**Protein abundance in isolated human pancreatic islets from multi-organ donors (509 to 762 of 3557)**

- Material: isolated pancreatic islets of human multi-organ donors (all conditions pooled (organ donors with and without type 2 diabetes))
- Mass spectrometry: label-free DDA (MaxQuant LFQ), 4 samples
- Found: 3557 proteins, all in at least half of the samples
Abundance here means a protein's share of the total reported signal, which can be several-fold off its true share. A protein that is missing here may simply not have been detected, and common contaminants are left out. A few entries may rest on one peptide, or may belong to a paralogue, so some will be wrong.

| Gene | Protein | Share (%) |
| --- | --- | --- |
| MARS1 | Methionine--tRNA ligase, cytoplasmic | 0.032 |
| ACIN1 | Apoptotic chromatin condensation inducer in the nucleus | 0.032 |
| GPD1 | Glycerol-3-phosphate dehydrogenase [NAD(+)], cytoplasmic | 0.032 |
| NAMPT | Nicotinamide phosphoribosyltransferase | 0.032 |
| LAMP1 | Lysosome-associated membrane glycoprotein 1 | 0.032 |
| F2 | Prothrombin | 0.032 |
| CDC42 | Cell division control protein 42 homolog | 0.032 |
| GDI1 | Rab GDP dissociation inhibitor alpha | 0.032 |
| GHRL | Appetite-regulating hormone | 0.032 |
| HSD17B10 | 3-hydroxyacyl-CoA dehydrogenase type-2 | 0.032 |
| ITIH1 | Inter-alpha-trypsin inhibitor heavy chain H1 | 0.032 |
| CP | Ceruloplasmin | 0.031 |
| LRRFIP1 | Leucine-rich repeat flightless-interacting protein 1 | 0.031 |
| GLUD1/GLUD2 | Glutamate dehydrogenase 1, mitochondrial | 0.031 |
| DARS1 | Aspartate--tRNA ligase, cytoplasmic | 0.031 |
| LMNB2 | Lamin-B2 | 0.031 |
| HUWE1 | E3 ubiquitin-protein ligase HUWE1 | 0.031 |
| TAF15 | TATA-binding protein-associated factor 2N | 0.031 |
| ASAH1 | Acid ceramidase | 0.031 |
| ENO2 | Gamma-enolase | 0.031 |
| UBE2N | Ubiquitin-conjugating enzyme E2 N | 0.031 |
| CLTA | Clathrin light chain A | 0.031 |
| CADPS | Calcium-dependent secretion activator 1 | 0.031 |
| LDHB | L-lactate dehydrogenase B chain | 0.031 |
| HDGFL2 | Hepatoma-derived growth factor-related protein 2 | 0.03 |
| LRBA | Lipopolysaccharide-responsive and beige-like anchor protein | 0.03 |
| GLO1 | Lactoylglutathione lyase | 0.03 |
| RAB14 | Ras-related protein Rab-14 | 0.03 |
| USP5 | Ubiquitin carboxyl-terminal hydrolase 5 | 0.03 |
| G3BP1 | Ras GTPase-activating protein-binding protein 1 | 0.03 |
| TNS1 | Tensin 1 | 0.03 |
| GSTM3 | Glutathione S-transferase Mu 3 | 0.03 |
| SERPINB6 | Serpin B6 | 0.03 |
| PGAM1 | Phosphoglycerate mutase 1 | 0.03 |
| ARHGDIA | Rho GDP-dissociation inhibitor 1 | 0.03 |
| CDH1 | Cadherin-1 | 0.03 |
| CLTB | Clathrin light chain B | 0.03 |
| TPPP3 | Tubulin polymerization-promoting protein family member 3 | 0.03 |
| CFB | Complement factor B | 0.03 |
| WDR1 | WD repeat-containing protein 1 | 0.03 |
| PTPRN2 | Receptor-type tyrosine-protein phosphatase N2 | 0.03 |
| PSMA6 | Proteasome subunit alpha type-6 | 0.03 |
| LMAN2 | Vesicular integral-membrane protein VIP36 | 0.03 |
| FKBP1A | Peptidyl-prolyl cis-trans isomerase FKBP1A | 0.029 |
| IGHM | Immunoglobulin heavy constant mu | 0.029 |
| RARS1 | Arginine--tRNA ligase, cytoplasmic | 0.029 |
| HNRNPAB | Heterogeneous nuclear ribonucleoprotein A/B | 0.029 |
| PPA2 | Inorganic pyrophosphatase 2, mitochondrial | 0.029 |
| AZGP1 | Zinc-alpha-2-glycoprotein | 0.029 |
| UFM1 | Ubiquitin-fold modifier 1 | 0.029 |
| NDUFAB1 | Acyl carrier protein, mitochondrial | 0.029 |
| CELA3B | Chymotrypsin-like elastase family member 3B | 0.029 |
| PYGB | Glycogen phosphorylase, brain form | 0.029 |
| TCEAL3 | Transcription elongation factor A protein-like 3 | 0.029 |
| MVP | Major vault protein | 0.029 |
| PDCD5 | Programmed cell death protein 5 | 0.029 |
| SRRM2 | Serine/arginine repetitive matrix protein 2 | 0.029 |
| LASP1 | LIM and SH3 domain protein 1 | 0.028 |
| CSRP1 | Cysteine and glycine-rich protein 1 | 0.028 |
| APOC3 | Apolipoprotein C-III | 0.028 |
| YWHAB | 14-3-3 protein beta/alpha | 0.028 |
| TMED10 | Transmembrane emp24 domain-containing protein 10 | 0.028 |
| SCRN1 | Secernin-1 | 0.028 |
| RPS23 | Small ribosomal subunit protein uS12 | 0.028 |
| FASN | Fatty acid synthase | 0.028 |
| PA2G4 | Proliferation-associated protein 2G4 | 0.028 |
| VDAC1 | Non-selective voltage-gated ion channel VDAC1 | 0.028 |
| YARS1 | Tyrosine--tRNA ligase, cytoplasmic | 0.028 |
| QDPR | Dihydropteridine reductase | 0.028 |
| ATP5PF | ATP synthase peripheral stalk subunit F6, mitochondrial | 0.028 |
| ABHD14B | Putative protein-lysine deacylase ABHD14B | 0.028 |
| AK2 | Adenylate kinase 2, mitochondrial | 0.028 |
| MYL6B | Myosin light chain 6B | 0.028 |
| TUFM | Elongation factor Tu, mitochondrial | 0.028 |
| SH3BGRL3 | SH3 domain-binding glutamic acid-rich-like protein 3 | 0.028 |
| HDLBP | Vigilin | 0.027 |
| FKBP11 | Peptidyl-prolyl cis-trans isomerase FKBP11 | 0.027 |
| RPL9 | Large ribosomal subunit protein uL6 | 0.027 |
| KLKB1 | Plasma kallikrein | 0.027 |
| RPS15A | Small ribosomal subunit protein uS8 | 0.027 |
| EML2 | Echinoderm microtubule-associated protein-like 2 | 0.027 |
| CFH | Complement factor H | 0.027 |
| PTGES3 | Prostaglandin E synthase 3 | 0.027 |
| STMN1 | Stathmin | 0.027 |
| VAMP2 | Vesicle-associated membrane protein 2 | 0.027 |
| SRI | Sorcin | 0.027 |
| RPL24 | Large ribosomal subunit protein eL24 | 0.027 |
| LIMA1 | LIM domain and actin-binding protein 1 | 0.027 |
| ARCN1 | Coatomer subunit delta | 0.027 |
| HADHB | Trifunctional enzyme subunit beta, mitochondrial | 0.027 |
| RPL32 | Large ribosomal subunit protein eL32 | 0.027 |
| CHMP4B | Charged multivesicular body protein 4b | 0.027 |
| PSMD11 | 26S proteasome non-ATPase regulatory subunit 11 | 0.027 |
| PFKM | ATP-dependent 6-phosphofructokinase, muscle type | 0.027 |
| CAPN1 | Calpain-1 catalytic subunit | 0.027 |
| CSE1L | Exportin-2 | 0.026 |
| TPSAB1/TPSB2 | Tryptase alpha/beta-1 | 0.026 |
| HEBP2 | Heme-binding protein 2 | 0.026 |
| IARS1 | Isoleucine--tRNA ligase, cytoplasmic | 0.026 |
| MANF | Mesencephalic astrocyte-derived neurotrophic factor | 0.026 |
| ENSA | Alpha-endosulfine | 0.026 |
| CD2AP | CD2-associated protein | 0.026 |
| PSMA7 | Proteasome subunit alpha type-7 | 0.026 |
| VDAC2 | Non-selective voltage-gated ion channel VDAC2 | 0.026 |
| GORASP2 | Golgi reassembly-stacking protein 2 | 0.026 |
| AKR7A3 | Aldo-keto reductase family 7 member A3 | 0.026 |
| ABAT | 4-aminobutyrate aminotransferase, mitochondrial | 0.026 |
| CFC1/CFC1B | Cryptic protein | 0.026 |
| CARHSP1 | Calcium-regulated heat-stable protein 1 | 0.026 |
| CYB5R1 | NADH-cytochrome b5 reductase 1 | 0.026 |
| NONO | Non-POU domain-containing octamer-binding protein | 0.025 |
| MYO1B | Unconventional myosin-Ib | 0.025 |
| RPL13A | Large ribosomal subunit protein uL13 | 0.025 |
| PRKAR2A | cAMP-dependent protein kinase type II-alpha regulatory subunit | 0.025 |
| ATP5PD | ATP synthase peripheral stalk subunit d, mitochondrial | 0.025 |
| TBCA | Tubulin-specific chaperone A | 0.025 |
| DDX3X | ATP-dependent RNA helicase DDX3X | 0.025 |
| SYNCRIP | Heterogeneous nuclear ribonucleoprotein Q | 0.025 |
| TMED9 | Transmembrane emp24 domain-containing protein 9 | 0.025 |
| HNRNPH3 | Heterogeneous nuclear ribonucleoprotein H3 | 0.025 |
| ST13/ST13P5/ST13P4 | Hsc70-interacting protein | 0.025 |
| AKR7A2 | Aflatoxin B1 aldehyde reductase member 2 | 0.025 |
| RPL30 | Large ribosomal subunit protein eL30 | 0.025 |
| KIF5B | Kinesin-1 heavy chain | 0.025 |
| QPCT | Glutaminyl-peptide cyclotransferase | 0.025 |
| PSMC2 | 26S proteasome regulatory subunit 7 | 0.025 |
| RAC1/RAC3 | Ras-related C3 botulinum toxin substrate 1 | 0.025 |
| SUCLG1 | Succinate--CoA ligase [ADP/GDP-forming] subunit alpha, mitochondrial | 0.025 |
| PSMA5 | Proteasome subunit alpha type-5 | 0.025 |
| DSTN | Destrin | 0.025 |
| UBAP2L | Ubiquitin-associated protein 2-like | 0.025 |
| GLG1 | Golgi apparatus protein 1 | 0.025 |
| CAPZB | F-actin-capping protein subunit beta | 0.025 |
| APOH | Beta-2-glycoprotein 1 | 0.025 |
| OLA1 | Obg-like ATPase 1 | 0.025 |
| THRAP3 | Thyroid hormone receptor-associated protein 3 | 0.025 |
| DHX15 | ATP-dependent RNA helicase DHX15 | 0.025 |
| KRT7 | Keratin, type II cytoskeletal 7 | 0.025 |
| DPYSL3 | Dihydropyrimidinase-related protein 3 | 0.025 |
| TARS1 | Threonine--tRNA ligase 1, cytoplasmic | 0.024 |
| BCLAF1 | Bcl-2-associated transcription factor 1 | 0.024 |
| FAM3C | Protein FAM3C | 0.024 |
| RNPEP | Aminopeptidase B | 0.024 |
| RANBP1 | Ran-specific GTPase-activating protein | 0.024 |
| UFL1 | E3 UFM1-protein ligase 1 | 0.024 |
| EIF1 | Eukaryotic translation initiation factor 1 | 0.024 |
| CYB5R3 | NADH-cytochrome b5 reductase 3 | 0.024 |
| CAV1 | Caveolin-1 | 0.024 |
| ACTR2 | Actin-related protein 2 | 0.024 |
| TPT1 | Translationally-controlled tumor protein | 0.024 |
| NARS1 | Asparagine--tRNA ligase, cytoplasmic | 0.024 |
| ANXA7 | Annexin A7 | 0.024 |
| RPL31 | Large ribosomal subunit protein eL31 | 0.024 |
| BLVRB | Flavin reductase (NADPH) | 0.024 |
| ALDH7A1 | Alpha-aminoadipic semialdehyde dehydrogenase | 0.024 |
| RPS28 | Small ribosomal subunit protein eS28 | 0.024 |
| RAB11B | Ras-related protein Rab-11B | 0.024 |
| GNAI2 | Guanine nucleotide-binding protein G(i) subunit alpha-2 | 0.024 |
| ECI1 | Enoyl-CoA delta isomerase 1, mitochondrial | 0.024 |
| DDOST | Dolichyl-diphosphooligosaccharide--protein glycosyltransferase 48 kDa subunit | 0.023 |
| RAB6A | Ras-related protein Rab-6A | 0.023 |
| CUZD1 | CUB and zona pellucida-like domain-containing protein 1 | 0.023 |
| RPS6 | Small ribosomal subunit protein eS6 | 0.023 |
| EIF3B | Eukaryotic translation initiation factor 3 subunit B | 0.023 |
| SSR4 | Translocon-associated protein subunit delta | 0.023 |
| UQCRB | Cytochrome b-c1 complex subunit 7 | 0.023 |
| PGLS | 6-phosphogluconolactonase | 0.023 |
| ARPC1A | Actin related protein 2/3 complex subunit 1A | 0.023 |
| ADH5 | Alcohol dehydrogenase class-3 | 0.023 |
| ITIH2 | Inter-alpha-trypsin inhibitor heavy chain H2 | 0.023 |
| UGDH | UDP-glucose 6-dehydrogenase | 0.023 |
| PPP1CB | Serine/threonine-protein phosphatase PP1-beta catalytic subunit | 0.023 |
| DDB1 | DNA damage-binding protein 1 | 0.023 |
| ILF2 | Interleukin enhancer-binding factor 2 | 0.023 |
| ATOX1 | Copper transport protein ATOX1 | 0.023 |
| TUBA4A | Tubulin alpha-4A chain | 0.023 |
| MAN2C1 | Alpha-mannosidase 2C1 | 0.023 |
| SRSF2 | Serine/arginine-rich splicing factor 2 | 0.023 |
| OGDH | 2-oxoglutarate dehydrogenase complex component E1 | 0.023 |
| ATP8A1 | Phospholipid-transporting ATPase IA | 0.023 |
| BCAT2 | Branched-chain-amino-acid aminotransferase, mitochondrial | 0.023 |
| PRRC2C | Protein PRRC2C | 0.023 |
| WASHC2A | WASH complex subunit 2A | 0.023 |
| EHD2 | EH domain-containing protein 2 | 0.023 |
| SKP1 | S-phase kinase-associated protein 1 | 0.023 |
| RAB7A | Ras-related protein Rab-7a | 0.023 |
| CAPN2 | Calpain-2 catalytic subunit | 0.023 |
| MIA3 | Transport and Golgi organization protein 1 homolog | 0.023 |
| HLA-A | HLA class I histocompatibility antigen, A alpha chain | 0.023 |
| ACAA2 | 3-ketoacyl-CoA thiolase, mitochondrial | 0.023 |
| SARS1 | Serine--tRNA ligase, cytoplasmic | 0.023 |
| EIF3F | Eukaryotic translation initiation factor 3 subunit F | 0.022 |
| NUDC | Nuclear migration protein nudC | 0.022 |
| PDXK | Pyridoxal kinase | 0.022 |
| ANXA11 | Annexin A11 | 0.022 |
| CAT | Catalase | 0.022 |
| GMPPB | Mannose-1-phosphate guanylyltransferase catalytic subunit beta | 0.022 |
| AKAP12 | A-kinase anchor protein 12 | 0.022 |
| RPL19 | Large ribosomal subunit protein eL19 | 0.022 |
| CISD2 | CDGSH iron-sulfur domain-containing protein 2 | 0.022 |
| SAFB | Scaffold attachment factor B1 | 0.022 |
| SARG | Specifically androgen-regulated gene protein | 0.022 |
| SF3A1 | Splicing factor 3A subunit 1 | 0.022 |
| SF1 | Splicing factor 1 | 0.022 |
| CAPS | Calcyphosin | 0.022 |
| API5 | Apoptosis inhibitor 5 | 0.022 |
| PAFAH1B2 | Platelet-activating factor acetylhydrolase IB subunit alpha2 | 0.022 |
| HMGB2 | High mobility group protein B2 | 0.022 |
| DCTN1 | Dynactin subunit 1 | 0.022 |
| EIF5B | Eukaryotic translation initiation factor 5B | 0.022 |
| GRHPR | Glyoxylate reductase/hydroxypyruvate reductase | 0.021 |
| LGALS4 | Galectin-4 | 0.021 |
| XPO1 | Exportin-1 | 0.021 |
| FN1 | Fibronectin | 0.021 |
| RPL17 | Large ribosomal subunit protein uL22 | 0.021 |
| ARHGAP1 | Rho GTPase-activating protein 1 | 0.021 |
| CDV3 | Protein CDV3 homolog | 0.021 |
| UBQLN2 | Ubiquilin-2 | 0.021 |
| PABPC4 | Polyadenylate-binding protein 4 | 0.021 |
| NACA | Nascent polypeptide-associated complex subunit alpha, muscle-specific form | 0.021 |
| NDUFS6 | NADH dehydrogenase [ubiquinone] iron-sulfur protein 6, mitochondrial | 0.021 |
| CAVIN1 | Caveolae-associated protein 1 | 0.021 |
| TMPO | Lamina-associated polypeptide 2, isoforms beta/gamma | 0.021 |
| S100A13 | Protein S100-A13 | 0.021 |
| EIF3L | Eukaryotic translation initiation factor 3 subunit L | 0.021 |
| PFKFB2 | 6-phosphofructo-2-kinase/fructose-2,6-bisphosphatase 2 | 0.021 |
| BCAP31 | B-cell receptor-associated protein 31 | 0.021 |
| TP53BP1 | TP53-binding protein 1 | 0.021 |
| PCYOX1 | Prenylcysteine oxidase 1 | 0.021 |
| F10 | Coagulation factor X | 0.02 |
| ACTR1A | Alpha-centractin | 0.02 |
| NIBAN2 | Protein Niban 2 | 0.02 |
| VPS35 | Vacuolar protein sorting-associated protein 35 | 0.02 |
| RPL29 | Large ribosomal subunit protein eL29 | 0.02 |
| KARS1 | Lysine--tRNA ligase | 0.02 |
| MAT2A | S-adenosylmethionine synthase isoform type-2 | 0.02 |
| CLIP1 | CAP-Gly domain-containing linker protein 1 | 0.02 |
| HNRNPUL2 | Heterogeneous nuclear ribonucleoprotein U-like protein 2 | 0.02 |
| HIBCH | 3-hydroxyisobutyryl-CoA hydrolase, mitochondrial | 0.02 |
| TPR | Nucleoprotein TPR | 0.02 |
| PLIN3 | Perilipin-3 | 0.02 |
| AP3D1 | AP-3 complex subunit delta-1 | 0.02 |
| BLMH | Bleomycin hydrolase | 0.02 |
| TM9SF2 | Transmembrane 9 superfamily member 2 | 0.02 |
| PSMD3 | 26S proteasome non-ATPase regulatory subunit 3 | 0.02 |
| PPP1R1A | Protein phosphatase 1 regulatory subunit 1A | 0.02 |
| FUS | RNA-binding protein FUS | 0.02 |
| VTN | Vitronectin | 0.02 |
| CNBP | CCHC-type zinc finger nucleic acid binding protein | 0.02 |
| ANP32E | Acidic leucine-rich nuclear phosphoprotein 32 family member E | 0.02 |
| AK3 | GTP:AMP phosphotransferase AK3, mitochondrial | 0.02 |
| MAPRE1 | Microtubule-associated protein RP/EB family member 1 | 0.02 |
| SAR1B | Small COPII coat GTPase SAR1B | 0.02 |
| FARSA | Phenylalanine--tRNA ligase alpha subunit | 0.02 |